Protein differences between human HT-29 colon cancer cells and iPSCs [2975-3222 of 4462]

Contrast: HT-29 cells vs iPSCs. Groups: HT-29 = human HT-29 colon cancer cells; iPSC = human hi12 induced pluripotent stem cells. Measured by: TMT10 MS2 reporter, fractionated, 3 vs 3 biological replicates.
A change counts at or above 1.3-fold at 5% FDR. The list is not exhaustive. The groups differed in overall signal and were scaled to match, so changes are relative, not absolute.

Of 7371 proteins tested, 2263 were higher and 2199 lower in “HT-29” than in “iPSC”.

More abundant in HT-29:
NAD(P)H-hydrate epimerase (NAXE): 1.6×, 3/3 agree; Histone H1.5 (H1-5): 1.6×, 3/3 agree; Ribosome-releasing factor 2, mitochondrial (GFM2): 1.6×, 3/3 agree; Transcription factor Gibbin (AHDC1): 1.6×, 3/3 agree; Protein disulfide-isomerase A3 (PDIA3): 1.6×, 3/3 agree; Vacuolar-sorting protein SNF8 (SNF8): 1.6×, 3/3 agree; RNA-binding protein 7 (RBM7): 1.6×, 3/3 agree; Cytochrome c oxidase subunit 6C (COX6C): 1.6×, 3/3 agree; Ankyrin repeat domain-containing protein 49 (ANKRD49): 1.6×, 3/3 agree; Uncharacterized protein KIAA2013 (KIAA2013): 1.6×, 3/3 agree; Golgi phosphoprotein 3 (GOLPH3): 1.6×, 3/3 agree.
Testis-expressed protein 30 (TEX30): 1.6×, 3/3 agree; G patch domain-containing protein 1 (GPATCH1): 1.6×, 3/3 agree; Cell surface hyaluronidase CEMIP2 (CEMIP2): 1.6×, 3/3 agree; Galectin-8 (LGALS8): 1.6×, 3/3 agree; E3 ubiquitin-protein ligase MYCBP2 (MYCBP2): 1.6×, 3/3 agree; Myeloid-derived growth factor (MYDGF): 1.6×, 3/3 agree; Cell division control protein 42 homolog (CDC42): 1.6×, 3/3 agree; Angiomotin-like protein 2 (AMOTL2): 1.6×, 3/3 agree; Heterogeneous nuclear ribonucleoprotein U-like protein 1 (HNRNPUL1): 1.6×, 3/3 agree; Platelet-activating factor acetylhydrolase IB subunit alpha2 (PAFAH1B2): 1.6×, 3/3 agree; N-alpha-acetyltransferase 10 (NAA10): 1.6×, 3/3 agree.
2-oxoglutarate and iron-dependent oxygenase JMJD4 (JMJD4): 1.6×, 3/3 agree; Ras-related protein Rab-4B (RAB4B): 1.6×, 3/3 agree; 5-formyltetrahydrofolate cyclo-ligase (MTHFS): 1.6×, 3/3 agree; Translationally-controlled tumor protein (TPT1): 1.6×, 3/3 agree; Vacuolar protein sorting-associated protein 29 (VPS29): 1.6×, 3/3 agree; Stromal cell-derived factor 2 (SDF2): 1.6×, 3/3 agree; Proline and serine-rich protein 2 (PROSER2): 1.6×, 3/3 agree; Ensconsin (MAP7): 1.6×, 3/3 agree; Regulator of MON1-CCZ1 complex (RMC1): 1.6×, 3/3 agree; Cell growth-regulating nucleolar protein (LYAR): 1.6×, 3/3 agree; Hephaestin (HEPH): 1.6×, 3/3 agree.
Serine/threonine-protein kinase TAO2 (TAOK2): 1.6×, 3/3 agree; AN1-type zinc finger protein 3 (ZFAND3): 1.6×, 3/3 agree; Cytochrome c oxidase assembly protein COX20, mitochondrial (COX20): 1.6×, 3/3 agree; Coiled-coil domain-containing protein 50 (CCDC50): 1.6×, 3/3 agree; Tax1-binding protein 1 (TAX1BP1): 1.6×, 3/3 agree; Leucine zipper transcription factor-like protein 1 (LZTFL1): 1.6×, 3/3 agree; Mediator of RNA polymerase II transcription subunit 13-like (MED13L): 1.6×, 3/3 agree; SUMO-activating enzyme subunit 2 (UBA2): 1.6×, 3/3 agree; Serine/threonine-protein kinase A-Raf (ARAF): 1.6×, 3/3 agree; Guanine nucleotide-binding protein G(I)/G(S)/G(O) subunit gamma-10 (GNG10): 1.6×, 3/3 agree; Deoxyribose-phosphate aldolase (DERA): 1.6×, 3/3 agree.
Sister chromatid cohesion protein PDS5 homolog B (PDS5B): 1.6×, 3/3 agree; Terminal uridylyltransferase 7 (TUT7): 1.6×, 3/3 agree; Dolichyl-diphosphooligosaccharide--protein glycosyltransferase subunit 1 (RPN1): 1.6×, 3/3 agree; Serine/threonine-protein kinase MARK2 (MARK2): 1.6×, 3/3 agree; Biogenesis of lysosome-related organelles complex 1 subunit 4 (BLOC1S4): 1.6×, 3/3 agree; Suppressor APC domain-containing protein 2 (SAPCD2): 1.6×, 3/3 agree; MAD2L1-binding protein (MAD2L1BP): 1.6×, 3/3 agree; 14-3-3 protein gamma (YWHAG): 1.6×, 3/3 agree; Kinesin-1 heavy chain (KIF5B): 1.6×, 3/3 agree; Cytochrome b-c1 complex subunit 1, mitochondrial (UQCRC1): 1.6×, 3/3 agree; Large ribosomal subunit protein uL15 (RPL27A): 1.6×, 3/3 agree.
Smad nuclear-interacting protein 1 (SNIP1): 1.6×, 3/3 agree; 3-hydroxyacyl-CoA dehydrogenase type-2 (HSD17B10): 1.6×, 3/3 agree; Protein FAM204A (FAM204A): 1.6×, 3/3 agree; CCAAT/enhancer-binding protein gamma (CEBPG): 1.6×, 3/3 agree; Serine/threonine-protein kinase TAO3 (TAOK3): 1.6×, 3/3 agree; Ubiquitin-protein ligase E3C (UBE3C): 1.6×, 3/3 agree; Syntaxin-7 (STX7): 1.6×, 3/3 agree; Conserved oligomeric Golgi complex subunit 6 (COG6): 1.6×, 3/3 agree; Protein odr-4 homolog (ODR4): 1.6×, 3/3 agree; Protein RER1 (RER1): 1.6×, 3/3 agree; Actin-histidine N-methyltransferase (SETD3): 1.6×, 3/3 agree.
Nuclear mitotic apparatus protein 1 (NUMA1): 1.6×, 3/3 agree; Synergin gamma (SYNRG): 1.6×, 3/3 agree; Conserved oligomeric Golgi complex subunit 2 (COG2): 1.6×, 3/3 agree; Large ribosomal subunit protein mL41 (MRPL41): 1.6×, 3/3 agree; Kelch repeat and BTB domain-containing protein 2 (KBTBD2): 1.6×, 3/3 agree; SPRY domain-containing protein 7 (SPRYD7): 1.6×, 3/3 agree; Leukocyte receptor cluster member 8 (LENG8): 1.6×, 3/3 agree; Regulator of microtubule dynamics protein 3 (RMDN3): 1.6×, 3/3 agree; Signal transducer and activator of transcription 1-alpha/beta (STAT1): 1.6×, 3/3 agree; Inactive glycosyltransferase 25 family member 3 (CERCAM): 1.6×, 3/3 agree; ATP-dependent RNA helicase DDX55 (DDX55): 1.6×, 3/3 agree.
Coiled-coil and C2 domain-containing protein 1B (CC2D1B): 1.6×, 3/3 agree; Dr1-associated corepressor (DRAP1): 1.6×, 3/3 agree; MIF4G domain-containing protein (MIF4GD): 1.6×, 3/3 agree; Serine/threonine-protein kinase TBK1 (TBK1): 1.6×, 3/3 agree; Zinc finger CCCH-type antiviral protein 1-like (ZC3HAV1L): 1.6×, 3/3 agree; La-related protein 4B (LARP4B): 1.6×, 3/3 agree; E3 ubiquitin-protein ligase CHIP (STUB1): 1.6×, 3/3 agree; Lysosome-associated membrane glycoprotein 2 (LAMP2): 1.6×, 3/3 agree; Elongation factor 1-beta (EEF1B2): 1.6×, 3/3 agree; TATA-binding protein-associated factor 2N (TAF15): 1.6×, 3/3 agree; U5 small nuclear ribonucleoprotein TSSC4 (TSSC4): 1.6×, 3/3 agree.
Ubiquitin carboxyl-terminal hydrolase 42 (USP42): 1.6×, 3/3 agree; ATP-dependent zinc metalloprotease YME1L1 (YME1L1): 1.6×, 3/3 agree; Matrix metalloproteinase-15 (MMP15): 1.6×, 3/3 agree; Probable cytosolic iron-sulfur protein assembly protein CIAO1 (CIAO1): 1.6×, 3/3 agree; Dipeptidyl peptidase 9 (DPP9): 1.6×, 3/3 agree; Histone-binding protein RBBP7 (RBBP7): 1.6×, 3/3 agree; Density-regulated protein (DENR): 1.6×, 3/3 agree; Tumor protein p63-regulated gene 1-like protein (TPRG1L): 1.6×, 3/3 agree; GPI-anchor transamidase component PIGT (PIGT): 1.6×, 3/3 agree; Isovaleryl-CoA dehydrogenase, mitochondrial (IVD): 1.6×, 3/3 agree; Zinc-regulated GTPase metalloprotein activator 1E (ZNG1E/ZNG1C/ZNG1F): 1.6×, 3/3 agree.
Tetratricopeptide repeat protein 9C (TTC9C): 1.6×, 3/3 agree; CUB domain-containing protein 1 (CDCP1): 1.6×, 3/3 agree; Probable cysteine--tRNA ligase, mitochondrial (CARS2): 1.6×, 3/3 agree; Cell cycle progression protein 1 (CCPG1): 1.6×, 3/3 agree; Transcription initiation factor TFIID subunit 8 (TAF8): 1.6×, 3/3 agree; Histone-lysine N-methyltransferase 2A (KMT2A): 1.6×, 3/3 agree; Mitotic-spindle organizing protein 2B (MZT2B/MZT2A): 1.6×, 3/3 agree; Guanine nucleotide exchange factor MSS4 (RABIF): 1.6×, 3/3 agree; RUN and FYVE domain-containing protein 1 (RUFY1): 1.6×, 3/3 agree; ER membrane protein complex subunit 8 (EMC8): 1.6×, 3/3 agree; Negative elongation factor A (NELFA): 1.6×, 3/3 agree.
Interleukin-1 receptor-associated kinase 4 (IRAK4): 1.6×, 3/3 agree; Ras-related protein Rap-2b (RAP2B): 1.6×, 3/3 agree; DDB1- and CUL4-associated factor 16 (DCAF16): 1.6×, 3/3 agree; Alanine--tRNA ligase, mitochondrial (AARS2): 1.6×, 3/3 agree; Uracil-DNA glycosylase (UNG): 1.6×, 3/3 agree; BRO1 domain-containing protein BROX (BROX): 1.6×, 3/3 agree; Ankyrin repeat domain-containing protein SOWAHC (SOWAHC): 1.6×, 3/3 agree; Serine/threonine-protein kinase D2 (PRKD2): 1.6×, 3/3 agree; Chromosome-associated kinesin KIF4A (KIF4A): 1.6×, 3/3 agree; N-alpha-acetyltransferase 50 (NAA50): 1.6×, 3/3 agree; DnaJ homolog subfamily C member 30, mitochondrial (DNAJC30): 1.6×, 3/3 agree.
UDP-N-acetylglucosamine--dolichyl-phosphate N-acetylglucosaminephosphotransferase (DPAGT1): 1.6×, 3/3 agree; Mannose-1-phosphate guanylyltransferase catalytic subunit beta (GMPPB): 1.6×, 3/3 agree; Protein kinase C alpha type (PRKCA): 1.6×, 3/3 agree.

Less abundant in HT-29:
Serine/threonine-protein phosphatase 2A 56 kDa regulatory subunit gamma isoform (PPP2R5C): 1.6×, 3/3 agree; Interferon-related developmental regulator 2 (IFRD2): 1.6×, 3/3 agree; Ral GTPase-activating protein subunit alpha-1 (RALGAPA1): 1.6×, 3/3 agree; Importin-8 (IPO8): 1.6×, 3/3 agree; Protein transport protein Sec24D (SEC24D): 1.6×, 3/3 agree; Integrator complex subunit 11 (INTS11): 1.6×, 3/3 agree; Protein virilizer homolog (VIRMA): 1.6×, 3/3 agree; Rab11 family-interacting protein 4 (RAB11FIP4): 1.6×, 3/3 agree; 26S proteasome non-ATPase regulatory subunit 1 (PSMD1): 1.6×, 3/3 agree; Serine/threonine-protein kinase PRP4 homolog (PRP4K): 1.6×, 3/3 agree; Sodium-dependent multivitamin transporter (SLC5A6): 1.6×, 3/3 agree; Inositol hexakisphosphate kinase 1 (IP6K1): 1.6×, 3/3 agree; Acidic fibroblast growth factor intracellular-binding protein (FIBP): 1.6×, 3/3 agree; Midkine (MDK): 1.6×, 3/3 agree; Rab GTPase-activating protein 1-like, isoform 10 (RABGAP1L): 1.6×, 3/3 agree; Ribosome production factor 1 (RPF1): 1.6×, 3/3 agree; Serine/threonine-protein phosphatase 2A regulatory subunit B'' subunit beta (PPP2R3B): 1.6×, 3/3 agree; E3 ubiquitin-protein ligase RNF14 (RNF14): 1.6×, 3/3 agree.
ATP-binding cassette sub-family B member 6 (ABCB6): 1.6×, 3/3 agree; Integrator complex subunit 3 (INTS3): 1.6×, 3/3 agree; Sentrin-specific protease 6 (SENP6): 1.6×, 3/3 agree; AP-2 complex subunit sigma (AP2S1): 1.6×, 3/3 agree; Chromodomain-helicase-DNA-binding protein 7 (CHD7): 1.6×, 3/3 agree; PHD finger protein 23 (PHF23): 1.6×, 3/3 agree; Protein FAM98A (FAM98A): 1.6×, 3/3 agree; SH3 domain-binding protein 5 (SH3BP5): 1.6×, 3/3 agree; Galactose-1-phosphate uridylyltransferase (GALT): 1.6×, 3/3 agree; Ribosomal protein uL30-like (RPL7L1): 1.6×, 3/3 agree; Protein Hikeshi (HIKESHI): 1.6×, 3/3 agree; Mapk-regulated corepressor-interacting protein 1 (MCRIP1): 1.6×, 3/3 agree; Eukaryotic initiation factor 4A-I (EIF4A1): 1.6×, 3/3 agree; Collagen alpha-2(IV) chain (COL4A2): 1.6×, 3/3 agree; Signal transducer and activator of transcription 2 (STAT2): 1.6×, 3/3 agree; Monofunctional C1-tetrahydrofolate synthase, mitochondrial (MTHFD1L): 1.6×, 3/3 agree; Death domain-associated protein 6 (DAXX): 1.6×, 3/3 agree; Disheveled-associated activator of morphogenesis 1 (DAAM1): 1.6×, 3/3 agree.
Disks large homolog 5 (DLG5): 1.6×, 3/3 agree; Cell cycle checkpoint protein RAD17 (RAD17): 1.6×, 3/3 agree; Glycerophosphodiester phosphodiesterase 1 (GDE1): 1.6×, 3/3 agree; Phosphoglucomutase-1 (PGM1): 1.6×, 3/3 agree; Developmentally-regulated GTP-binding protein 1 (DRG1): 1.6×, 3/3 agree; Coiled-coil domain-containing protein 134 (CCDC134): 1.6×, 3/3 agree; DNA-directed RNA polymerase III subunit RPC2 (POLR3B): 1.6×, 3/3 agree; Plastin-2 (LCP1): 1.6×, 3/3 agree; FAST kinase domain-containing protein 3, mitochondrial (FASTKD3): 1.6×, 3/3 agree; Threonylcarbamoyladenosine tRNA methylthiotransferase (CDKAL1): 1.6×, 3/3 agree; Intraflagellar transport protein 70A (IFT70A): 1.6×, 3/3 agree; Glycylpeptide N-tetradecanoyltransferase 2 (NMT2): 1.6×, 3/3 agree; FACT complex subunit SPT16 (SUPT16H): 1.6×, 3/3 agree; V-type proton ATPase subunit B, brain isoform (ATP6V1B2): 1.6×, 3/3 agree; TBC1 domain family member 22A (TBC1D22A): 1.6×, 3/3 agree; Katanin p60 ATPase-containing subunit A1 (KATNA1): 1.6×, 3/3 agree; S-phase kinase-associated protein 2 (SKP2): 1.6×, 3/3 agree; Axin interactor, dorsalization-associated protein (AIDA): 1.6×, 3/3 agree.
ADP-ribosylation factor-like protein 6-interacting protein 6 (ARL6IP6): 1.6×, 3/3 agree; Zinc finger protein ubi-d4 (DPF2): 1.6×, 3/3 agree; Uncharacterized protein C9orf40 (C9orf40): 1.6×, 3/3 agree; Pleckstrin homology-like domain family A member 3 (PHLDA3): 1.6×, 3/3 agree; Cytotoxic granule associated RNA binding protein TIA1 (TIA1): 1.6×, 3/3 agree; HAUS augmin-like complex subunit 2 (HAUS2): 1.6×, 3/3 agree; Ankyrin-3 (ANK3): 1.6×, 3/3 agree; UPF0538 protein C2orf76 (C2orf76): 1.6×, 3/3 agree; Rho GTPase-activating protein 7 (DLC1): 1.6×, 3/3 agree; Armadillo repeat-containing protein 6 (ARMC6): 1.6×, 3/3 agree; Lysine-specific demethylase 4B (KDM4B): 1.6×, 3/3 agree; HAUS augmin-like complex subunit 6 (HAUS6): 1.6×, 3/3 agree; E3 ubiquitin-protein ligase PDZRN3 (PDZRN3): 1.6×, 3/3 agree; Sorting nexin-9 (SNX9): 1.6×, 3/3 agree; Pentatricopeptide repeat-containing protein 1, mitochondrial (PTCD1): 1.6×, 3/3 agree; Death-associated protein kinase 3 (DAPK3): 1.6×, 3/3 agree; Protein O-glucosyltransferase 1 (POGLUT1): 1.6×, 3/3 agree; Sperm-associated antigen 5 (SPAG5): 1.6×, 3/3 agree.
Zinc finger protein 808 (ZNF808): 1.6×, 3/3 agree; Phosphatidylinositol-3-phosphatase SAC1 (SACM1L): 1.6×, 3/3 agree; E3 ubiquitin-protein ligase CBL-B (CBLB): 1.6×, 3/3 agree; Peroxisomal biogenesis factor 3 (PEX3): 1.6×, 3/3 agree; Galactokinase (GALK1): 1.6×, 3/3 agree; DNA repair endonuclease XPF (ERCC4): 1.6×, 3/3 agree; Nuclear pore complex protein Nup50 (NUP50): 1.6×, 3/3 agree; Guided entry of tail-anchored proteins factor CAMLG (CAMLG): 1.6×, 3/3 agree; Proteasome activator complex subunit 4 (PSME4): 1.5×, 3/3 agree; Afadin- and alpha-actinin-binding protein (SSX2IP): 1.5×, 3/3 agree; Pleckstrin homology domain-containing family A member 4 (PLEKHA4): 1.5×, 3/3 agree; Fatty acid-binding protein 5 (FABP5): 1.5×, 3/3 agree; Kin of IRRE-like protein 1 (KIRREL1): 1.5×, 3/3 agree; Cyclin-K (CCNK): 1.5×, 3/3 agree; Anaphase-promoting complex subunit 16 (ANAPC16): 1.5×, 3/3 agree; DNA replication licensing factor MCM7 (MCM7): 1.5×, 3/3 agree; Myc-associated zinc finger protein (MAZ): 1.5×, 3/3 agree; Ras-related protein Rab-2B (RAB2B): 1.5×, 3/3 agree.
GA-binding protein subunit beta-1 (GABPB1): 1.5×, 3/3 agree; CBP80/20-dependent translation initiation factor (CTIF): 1.5×, 3/3 agree; Protein arginine N-methyltransferase 1 (PRMT1): 1.5×, 3/3 agree; Endoribonuclease Dicer (DICER1): 1.5×, 3/3 agree; Heterogeneous nuclear ribonucleoprotein L-like (HNRNPLL): 1.5×, 3/3 agree; Inactive tyrosine-protein kinase PRAG1 (PRAG1): 1.5×, 3/3 agree; Zinc finger protein 845 (ZNF845/ZNF701): 1.5×, 3/3 agree; Lanosterol synthase (LSS): 1.5×, 3/3 agree; NCK-interacting protein with SH3 domain (NCKIPSD): 1.5×, 3/3 agree; MORC family CW-type zinc finger protein 3 (MORC3): 1.5×, 3/3 agree; Heme oxygenase 1 (HMOX1): 1.5×, 3/3 agree; Pentatricopeptide repeat-containing protein 2, mitochondrial (PTCD2): 1.5×, 3/3 agree; Sestrin-2 (SESN2): 1.5×, 3/3 agree; Cytoplasmic dynein 1 heavy chain 1 (DYNC1H1): 1.5×, 3/3 agree; Phosphatidylinositol 5-phosphate 4-kinase type-2 alpha (PIP4K2A): 1.5×, 3/3 agree; Alpha-catulin (CTNNAL1): 1.5×, 3/3 agree; Ribosome biogenesis protein BMS1 homolog (BMS1): 1.5×, 3/3 agree; Holocytochrome c-type synthase (HCCS): 1.5×, 3/3 agree.
Nicastrin (NCSTN): 1.5×, 3/3 agree; WD repeat-containing protein 82 (WDR82): 1.5×, 3/3 agree; Protein Spindly (SPDL1): 1.5×, 3/3 agree; Guanine nucleotide-binding protein G(q) subunit alpha (GNAQ): 1.5×, 3/3 agree; G2 and S phase-expressed protein 1 (GTSE1): 1.5×, 3/3 agree; MYND-type zinc finger-containing chromatin reader ZMYND8 (ZMYND8): 1.5×, 3/3 agree; Lon protease homolog, mitochondrial (LONP1): 1.5×, 3/3 agree; Apoptosis regulator BAX (BAX): 1.5×, 3/3 agree; Zinc finger CCHC domain-containing protein 9 (ZCCHC9): 1.5×, 3/3 agree; Bcl-2-like protein 13 (BCL2L13): 1.5×, 3/3 agree; Mitochondrial antiviral-signaling protein (MAVS): 1.5×, 3/3 agree; Cleavage and polyadenylation specificity factor subunit 1 (CPSF1): 1.5×, 3/3 agree; Cyclin-L1 (CCNL1): 1.5×, 3/3 agree; Damage-control phosphatase ARMT1 (ARMT1): 1.5×, 3/3 agree; Prolyl 3-hydroxylase OGFOD1 (OGFOD1): 1.5×, 3/3 agree; Nuclear prelamin A recognition factor (NARF): 1.5×, 3/3 agree.